Title: NCL (Nucleolin), Homo sapiens (entries 1 to 291 of 1746)

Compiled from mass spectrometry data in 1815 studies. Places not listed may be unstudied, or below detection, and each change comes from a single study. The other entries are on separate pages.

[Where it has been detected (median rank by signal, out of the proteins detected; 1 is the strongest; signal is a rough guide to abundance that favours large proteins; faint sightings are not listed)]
* U1 cells (Homo sapiens with Human immunodeficiency virus 1) | no. 1 of 6400 (1 study)
* pluripotent stem cells | no. 3 of 5600 (1 study)
* 293T cells (Homo sapiens with Severe acute respiratory syndrome coronavirus 2) | no. 4 of 7600 (1 study)
* imBMEP-A cells | no. 3 of 3500 (1 study)
* H1792 cells | no. 3 of 2900 (1 study)
* HEL92.1.7 cells | no. 6 of 5800 (1 study)
* NALM-6 cells | no. 9 of 8100 (1 study)
* U-937 cells | no. 7 of 4900 (7 studies, 5 to 64)
* B-ALL cells | no. 5 of 1800 (1 study)
* embryoid bodies | no. 10 of 7200 (1 study)
* KMS-34 cells | no. 9 of 4700 (1 study)
* SET-2 cells | no. 11 of 5900 (1 study)
* GSC456 glioblastoma stem cells | no. 12 of 7000 (1 study)
* HLE-B3 cells | no. 10 of 4600 (1 study)
* Hep3B2.1-7 cells | no. 12 of 6600 (1 study)
* 1BR3-hTERT cells | no. 13 of 7400 (1 study)
* SKM-1 cells | no. 12 of 6000 (1 study)
* KG-1a cells | no. 12 of 6000 (1 study)
* SIG-M5 cells | no. 12 of 5800 (1 study)
* T2 cells | no. 11 of 4700 (1 study)
* OCI-AML2 cells | no. 12 of 5200 (2 studies, 6 to 18)
* EOL-1 cells | no. 13 of 5900 (1 study)
* iPSC-derived neural cells | no. 16 of 8300 (1 study)
* iPSC-derived cardioids | no. 12 of 4600 (1 study)
* KG-1 cells | no. 14 of 6000 (1 study)
* UT-7 cells | no. 14 of 5900 (1 study)
* stem cell-derived cerebral organoids | no. 14 of 5600 (1 study)
* BeWo b30 cells | no. 12 of 4000 (1 study)
* SU.86.86 cells | no. 17 of 7900 (1 study)
* LNCaP AI cells | no. 16 of 6700 (1 study)
* RD cells (Homo sapiens with Enterovirus A71) | no. 10 of 2600 (1 study)
* ME-1 cells | no. 15 of 5800 (1 study)
* pericytes (Homo sapiens with Severe acute respiratory syndrome coronavirus 2) | no. 16 of 6500 (1 study)
* pericytes (Homo sapiens with Human immunodeficiency virus 1 with Severe acute respiratory syndrome coronavirus 2) | no. 16 of 6500 (1 study)
* KM12L4a cells | no. 15 of 5600 (1 study)
* SeAx cells | no. 12 of 3500 (1 study)
* ovarian clear cell carcinoma cells | no. 16 of 6100 (1 study)
* 293T cells | no. 16 of 5400 (2 studies, 5 to 26)
* 1321N1 cells | no. 22 of 11000 (1 study)
* MEL202 R625G-DEG cells | no. 19 of 7900 (1 study)
* tumor pericytes | no. 16 of 5600 (1 study)
* ventricular zone | no. 11 of 2600 (1 study)
* LS180 cells | no. 23 of 11000 (1 study)
* Huh7 cells (Homo sapiens with Severe acute respiratory syndrome coronavirus 2) | no. 17 of 5900 (2 studies, 10 to 24)
* RS4;11 cells | no. 17 of 5800 (1 study)
* 143B cells | no. 15 of 4500 (1 study)
* KBM-7 cells | no. 20 of 7500 (1 study)
* NT2-D1 cells | no. 16 of 4800 (1 study)
* MM6 cells | no. 18 of 5900 (1 study)
* SW1463 cells | no. 22 of 8600 (1 study)
* embryonic stem cells | no. 20 of 7100 (6 studies, 3 to 150)
* Ewing sarcoma xenograft tumors (Homo sapiens with Mus musculus) | no. 18 of 5600 (1 study)
* SNU-C5 cells | no. 22 of 8000 (1 study)
* SNU-C5 cells (Homo sapiens with Escherichia coli) | no. 24 of 9100 (1 study)
* CD34+ hematopoietic stem/progenitor cells | no. 21 of 7000 (1 study)
* peripheral blood leukemia cells | no. 19 of 5600 (3 studies, 17 to 22)
* 451Lu cells | no. 16 of 4000 (1 study)
* peripheral blood AML blasts | no. 19 of 5500 (1 study)
* JeKo-1 cells | no. 19 of 5500 (1 study)
* Burkitt lymphoma tumor | no. 18 of 4900 (1 study)
* PLB-985 cells | no. 20 of 5900 (1 study)
* OCI-AML5 cells | no. 20 of 5900 (1 study)
* osteosarcoma cells | no. 22 of 7100 (1 study)
* tumor | no. 21 of 6200 (1 study)
* SF188 cells | no. 14 of 2800 (1 study)
* MDA-MB-435 cells | no. 12 of 2000 (1 study)
* THP-1 macrophages (Homo sapiens with Vaccinia virus) | no. 23 of 7200 (1 study)
* T-ALL cells | no. 19 of 4800 (2 studies, 9 to 29)
* KYSE-270 cells | no. 25 of 8300 (1 study)
* Huh7 cells (Homo sapiens with MERS coronavirus) | no. 23 of 6900 (1 study)
* MCF7 and T47D cells | no. 24 of 7400 (1 study)
* HepG2 cells | no. 22 of 5700 (22 studies, middle half 15 to 42)
* iPSC-derived neuronal cells | no. 25 of 7600 (1 study)
* Huh7 cells (Homo sapiens with SARS coronavirus) | no. 23 of 6500 (1 study)
* SD-1 cells | no. 22 of 5700 (1 study)
* A549-ACE2 cells (Homo sapiens with Severe acute respiratory syndrome coronavirus 2) | no. 22 of 5700 (3 studies, 17 to 170)
* Expi293F cells | no. 17 of 3400 (1 study)
* NCI-H929 cells | no. 27 of 8500 (1 study)
* TIG-3 cells | no. 24 of 6700 (1 study)
* NT2 cells | no. 23 of 6100 (2 studies, 21 to 25)
* CD34+ bone marrow cells | no. 19 of 4100 (1 study)
* Mono-Mac-6 cells | no. 23 of 6000 (1 study)
* peripheral blood mononuclear cells | no. 23 of 5900 (5 studies, 10 to 190)
* SK-MEL-28 cells | no. 25 of 7000 (2 studies, 19 to 31)
* KCNR cells | no. 28 of 8700 (1 study)
* gastric cancer cell lines | no. 26 of 7500 (1 study)
* RKO cells | no. 22 of 5200 (9 studies, middle half 21 to 24)
* A549-ACE2 cells | no. 23 of 5700 (3 studies, 16 to 160)
* hematopoietic stem cells | no. 18 of 3500 (1 study)
* RH36 cells | no. 20 of 4300 (1 study)
* astrocytes (Homo sapiens with Human immunodeficiency virus 1 with Severe acute respiratory syndrome coronavirus 2) | no. 23 of 5600 (1 study)
* HaCaT cells (Homo sapiens with Human alphaherpesvirus 1) | no. 24 of 5800 (1 study)
* RC-K8 cells | no. 28 of 7800 (1 study)
* SNU-423 cells | no. 26 of 6600 (1 study)
* C3A cells | no. 19 of 3400 (1 study)
* AMO-1 cells | no. 20 of 3900 (2 studies, 11 to 30)
* MOLT-4 cells | no. 24 of 5600 (2 studies, 19 to 30)
* SUM159PT cells | no. 24 of 5600 (6 studies, 13 to 160)
* PL-21 cells | no. 25 of 5700 (1 study)
* SW480 and SW620 cells | no. 20 of 3700 (1 study)
* OCI-AML3 cells | no. 22 of 4300 (3 studies, 5 to 47)
* SK-N-BE(2) cells (Homo sapiens with Human alphaherpesvirus 3) | no. 25 of 5600 (1 study)
* fibroblasts (Homo sapiens with Human betaherpesvirus 5) | no. 28 of 6900 (1 study)
* A673 cells | no. 26 of 5900 (2 studies, 16 to 37)
* HepAD38 cells | no. 23 of 4400 (1 study)
* astrocytes (Homo sapiens with Severe acute respiratory syndrome coronavirus 2) | no. 26 of 5600 (1 study)
* AML blasts | no. 26 of 5800 (2 studies, 16 to 37)
* 1411H cells | no. 16 of 2100 (1 study)
* mesangial cells | no. 29 of 6800 (1 study)
* Caco-2 cells (Homo sapiens with Severe acute respiratory syndrome coronavirus 2) | no. 25 of 5100 (4 studies, 21 to 39)
* OKF6/TERT1 cells | no. 23 of 4100 (1 study)
* cancer cell lines | no. 30 of 6900 (2 studies, 20 to 40)
* Flp-In T-REx 293 cells | no. 33 of 8300 (1 study)
* MIA PaCa-2 cells | no. 26 of 5100 (13 studies, middle half 24 to 41)
* KM12 cells | no. 27 of 5500 (2 studies, 5 to 49)
* HEL cells | no. 27 of 5500 (1 study)
* Merkel cell carcinoma xenograft tumor (Homo sapiens with Mus musculus) | no. 38 of 11000 (1 study)
* SW1990 cells | no. 31 of 7000 (1 study)
* Calu-3 cells | no. 32 of 7400 (2 studies, 15 to 49)
* Hs 578T cells | no. 28 of 5600 (2 studies, 22 to 34)
* UPMD2 cells | no. 21 of 3200 (1 study)
* EBC-1 cells | no. 26 of 5000 (2 studies, 25 to 28)
* differentiated neural progenitor cells | no. 29 of 5900 (1 study)
* A2780 cells | no. 30 of 6100 (4 studies, 13 to 35)
* HCT116 cells | no. 27 of 5100 (34 studies, middle half 19 to 33)
* PEER cells | no. 22 of 3400 (1 study)
* D283 Med cells | no. 37 of 9600 (1 study)
* stem cell-derived islets | no. 26 of 4700 (1 study)
* PSN1 cells | no. 36 of 8900 (1 study)
* PNT1A cells | no. 28 of 5300 (1 study)
* HPB-ALL cells | no. 22 of 3200 (1 study)
* Ramos cells | no. 26 of 4500 (5 studies, 16 to 55)
* DLD-1 cells | no. 24 of 3800 (9 studies, middle half 23 to 41)
* HUVEC-CS cells | no. 30 of 5900 (1 study)
* CHME3 cells | no. 24 of 3800 (1 study)
* PEO1 cells | no. 31 of 6300 (1 study)
* HL-60 cells | no. 26 of 4600 (6 studies, 3 to 92)
* HAP1 cells | no. 33 of 7000 (12 studies, middle half 22 to 42)
* Jurkat cells | no. 28 of 5000 (20 studies, middle half 18 to 56)
* trophectoderm-like cells | no. 37 of 8600 (1 study)
* RD cells | no. 35 of 7700 (2 studies, 34 to 36)
* SiHa cells (Homo sapiens with Human papillomavirus type 16) | no. 25 of 3900 (1 study)
* WM239A cells | no. 34 of 7200 (1 study)
* induced pluripotent stem cells | no. 34 of 7000 (20 studies, middle half 24 to 52)
* GP2d cells | no. 32 of 6200 (1 study)
* SW480 cells | no. 33 of 6500 (9 studies, middle half 27 to 54)
* NB4 cells | no. 29 of 4900 (2 studies, 15 to 43)
* LNCaP-abl cells | no. 18 of 1900 (1 study)
* lymphoma cell lines | no. 40 of 9100 (1 study)
* ML-2 cells | no. 32 of 5800 (1 study)
* NCI-H23 cells | no. 31 of 5400 (2 studies, 19 to 43)
* CD4+CCR6+ T cells | no. 30 of 5000 (1 study)
* MV4-11 cells | no. 34 of 6300 (6 studies, 8 to 93)
* Mast97 cells | no. 40 of 8700 (1 study)
* NB1 cells | no. 40 of 8300 (2 studies, 33 to 46)
* A549 cells (Homo sapiens with Simian adenovirus Y25 with Severe acute respiratory syndrome coronavirus 2) | no. 35 of 6400 (1 study)
* LPS141 cells | no. 36 of 6600 (1 study)
* fibroblasts (Homo sapiens with human cytomegalovirus) | no. 36 of 6600 (1 study)
* C1R cells | no. 21 of 2200 (1 study)
* mobilized peripheral blood CD34+ cells | no. 41 of 8300 (1 study)
* SW620 cells | no. 32 of 5000 (6 studies, 8 to 57)
* BT-474 cells | no. 34 of 5800 (4 studies, 14 to 77)
* OECM-1 cells | no. 37 of 6700 (1 study)
* AC16 cells (Homo sapiens with Severe acute respiratory syndrome coronavirus 2) | no. 30 of 4400 (1 study)
* MDA-MB-231-LM2 cells | no. 34 of 5600 (1 study)
* BLM cells | no. 40 of 7700 (1 study)
* Flp-In 293 cells | no. 40 of 7700 (1 study)
* CHLA-266 cells | no. 24 of 2700 (1 study)
* pericytes | no. 37 of 6500 (1 study)
* H9 embryonic stem cells | no. 31 of 4600 (1 study)
* HEK293 Flp-In cells | no. 43 of 8400 (1 study)
* WPMY-1 cells | no. 26 of 3100 (1 study)
* iPSC-derived cardiomyocyte differentiation culture | no. 31 of 4400 (1 study)
* SCC13 cells | no. 31 of 4400 (1 study)
* cultured cancer cells | no. 43 of 8300 (1 study)
* HEK293T cells | no. 32 of 4700 (50 studies, middle half 18 to 57)
* Panc 10.05 cells | no. 35 of 5500 (1 study)
* SQ20B cells | no. 27 of 3200 (1 study)
* SEM cells | no. 43 of 8100 (1 study)
* CCRF-CEM cells | no. 29 of 3600 (1 study)
* BT-549 cells | no. 37 of 5900 (4 studies, 19 to 53)
* THP-1 cells | no. 32 of 4400 (20 studies, middle half 18 to 64)
* MD55A3 cells | no. 43 of 7700 (1 study)
* Ishikawa cells | no. 36 of 5400 (2 studies, 5 to 67)
* N/TERT-1 keratinocytes | no. 41 of 6900 (1 study)
* RMG-1 cells | no. 25 of 2500 (1 study)
* LS174T cells | no. 34 of 4700 (2 studies, 33 to 36)
* pancreatic neuroendocrine neoplasm | no. 42 of 7000 (1 study)
* LNCaP cells | no. 36 of 5000 (8 studies, middle half 32 to 44)
* low-grade serous ovarian carcinoma cell lines | no. 38 of 5500 (1 study)
* breast cell lines | no. 25 of 2300 (1 study)
* iPSC-derived retinal pigment epithelium | no. 45 of 7600 (1 study)
* MNT-1 cells | no. 40 of 5800 (2 studies, 11 to 68)
* OPM-2 cells | no. 47 of 8100 (1 study)
* JJN-3 cells | no. 48 of 8400 (1 study)
* luminal progenitor cells | no. 40 of 5800 (1 study)
* VCaP cells | no. 42 of 6300 (2 studies, 28 to 55)
* HMC3 cells | no. 48 of 8100 (2 studies, 46 to 49)
* RPMI-8226 cells | no. 37 of 4900 (3 studies, 12 to 45)
* SK-N-BE(2) cells | no. 43 of 6600 (2 studies, 23 to 63)
* iPSC-derived cardiac cells | no. 44 of 6800 (1 study)
* LP-1 cells | no. 48 of 8100 (1 study)
* KARPAS-45 cells | no. 31 of 3400 (1 study)
* P12-ICHIKAWA cells | no. 31 of 3300 (1 study)
* metastatic pancreatic ductal adenocarcinoma tumor | no. 45 of 7000 (1 study)
* NCI-H1568 cells | no. 46 of 7200 (1 study)
* HEK293 cells | no. 40 of 5400 (53 studies, middle half 25 to 59)
* OVCAR-3 cells | no. 47 of 7300 (3 studies, 35 to 100)
* Caco-2 cells | no. 37 of 4500 (7 studies, 21 to 240)
* MOLT-16 cells | no. 32 of 3400 (1 study)
* HCC827 cells | no. 38 of 4500 (2 studies, 29 to 46)
* KM12C cells | no. 46 of 6800 (1 study)
* ChiPS4 cells | no. 35 of 3900 (1 study)
* leukemic stem/progenitor cells | no. 50 of 7800 (1 study)
* PC-3 and PC-3M cells | no. 29 of 2600 (1 study)
* Kasumi-1 cells | no. 38 of 4500 (3 studies, 20 to 40)
* SW48 cells | no. 33 of 3400 (1 study)
* MDA-MB-436 cells | no. 23 of 1600 (1 study)
* MelJuSo cells | no. 40 of 5000 (2 studies, 39 to 42)
* A549 cells (Homo sapiens with Human adenovirus C serotype 5) | no. 43 of 5600 (1 study)
* MDA-MB-468 cells | no. 43 of 5600 (5 studies, 20 to 48)
* ES-2 cells | no. 40 of 4800 (1 study)
* proximal tubular epithelial cells | no. 46 of 6400 (1 study)
* MAST109 cells | no. 54 of 8700 (1 study)
* EA.hy926 cells | no. 52 of 7900 (2 studies, 48 to 55)
* LUHMES cells | no. 40 of 4700 (2 studies, 31 to 49)
* COR-L24 cells | no. 54 of 8500 (1 study)
* SK-N-SH cells (Homo sapiens with Severe acute respiratory syndrome coronavirus 2) | no. 40 of 4600 (1 study)
* pancreatic cancer cell lines | no. 35 of 3500 (1 study)
* SCC61 cells | no. 34 of 3300 (1 study)
* thymus | no. 33 of 3100 (1 study)
* HT-1080 cells | no. 43 of 5000 (5 studies, 22 to 160)
* HK-2 cells (Homo sapiens with Severe acute respiratory syndrome coronavirus 2) | no. 40 of 4300 (1 study)
* LS1034 cells | no. 54 of 7900 (1 study)
* ALL-SIL cells | no. 35 of 3300 (1 study)
* MOLM-13 cells | no. 42 of 4800 (4 studies, 16 to 77)
* A549 cells | no. 48 of 6200 (33 studies, middle half 30 to 91)
* K029A cells | no. 50 of 6600 (1 study)
* MCF10A cells | no. 36 of 3400 (11 studies, middle half 21 to 50)
* Huh7 cells | no. 50 of 6500 (14 studies, middle half 29 to 72)
* K562 cells | no. 48 of 5900 (24 studies, middle half 35 to 78)
* giant cell tumor of bone cells | no. 52 of 7000 (1 study)
* BE(2)-C cells | no. 46 of 5400 (2 studies, 42 to 50)
* HMy2.C1R cells | no. 55 of 7700 (1 study)
* 92-1 cells | no. 34 of 2900 (1 study)
* H4 neuroglioma cells | no. 37 of 3500 (1 study)
* HEK293T cells (Homo sapiens with Human immunodeficiency virus 2) | no. 18 of 820 (1 study)
* Ewing sarcoma cells | no. 54 of 7300 (1 study)
* valve interstitial cells | no. 55 of 7600 (1 study)
* A549-hACE2 cells (Homo sapiens with Severe acute respiratory syndrome coronavirus 2) | no. 52 of 6700 (1 study)
* DKFZ-BT40 cells | no. 48 of 5600 (1 study)
* MKL-1 cells (Homo sapiens with Merkel cell polyomavirus) | no. 40 of 3900 (1 study)
* colon cancer cells | no. 50 of 6100 (1 study)
* SH-SY5Y cells | no. 54 of 7100 (16 studies, middle half 38 to 96)
* ECRF24 cells | no. 37 of 3300 (1 study)
* JSQ-3 cells | no. 37 of 3300 (1 study)
* ACHN cells | no. 38 of 3400 (1 study)
* H460 cells | no. 45 of 4800 (2 studies, 21 to 69)
* IGROV1 cells | no. 47 of 5200 (1 study)
* HSMM-C3 cells | no. 42 of 4100 (1 study)
* OSU-CLL cells | no. 19 of 840 (1 study)
* medulloblastoma | no. 58 of 7700 (2 studies, 51 to 64)
* SK-BR-3 cells | no. 49 of 5600 (3 studies, 36 to 62)
* HFFF-TERT fibroblasts | no. 54 of 6900 (2 studies, 46 to 63)
* LOUCY cells | no. 40 of 3600 (1 study)
* PL45 cells | no. 33 of 2500 (1 study)
* AC16 cells | no. 54 of 6500 (2 studies, 47 to 60)
* HT-29 cells | no. 56 of 7100 (6 studies, 11 to 81)
* iPSC-derived podocytes | no. 39 of 3400 (1 study)
* SaOS-2 cells | no. 56 of 7000 (1 study)
* naive B cells | no. 38 of 3300 (2 studies, 31 to 46)
* neural progenitor cells | no. 42 of 4000 (6 studies, 32 to 88)
* prostate cancer cells | no. 46 of 4500 (4 studies, 21 to 160)
* HFFF-TERT fibroblasts (Homo sapiens with Vaccinia virus) | no. 56 of 6900 (2 studies, 47 to 66)
* iPSC-derived astrocytes (Homo sapiens with JC polyomavirus) | no. 59 of 7600 (1 study)
* chronic lymphocytic leukemia cells | no. 42 of 3800 (3 studies, 23 to 44)
* PANC-1 cells | no. 42 of 3800 (10 studies, middle half 34 to 51)
* A549-hACE2 cells | no. 56 of 6700 (1 study)
* MM.1S cells | no. 52 of 5600 (8 studies, middle half 27 to 81)
* naive T cells | no. 51 of 5400 (1 study)
* KM12SM cells | no. 57 of 6700 (1 study)
* retinal pigment epithelium | no. 59 of 7100 (1 study)
* MCF7 cells | no. 45 of 4100 (38 studies, middle half 30 to 57)
* Calu-3 cells (Homo sapiens with Severe acute respiratory syndrome coronavirus 2) | no. 60 of 7400 (4 studies, 21 to 180)
* BPH1 cells | no. 28 of 1600 (1 study)
* low-grade serous ovarian cancer cells | no. 41 of 3400 (1 study)
* SK-MEL-147 cells | no. 63 of 8000 (1 study)
* pancreatic cancer cells | no. 56 of 6300 (3 studies, 20 to 190)
* conventional CD4+ T cells | no. 39 of 3000 (1 study)
* HFFF2 cells (Homo sapiens with Human betaherpesvirus 5) | no. 59 of 6800 (1 study)
* CD3+ T cells | no. 40 of 3100 (1 study)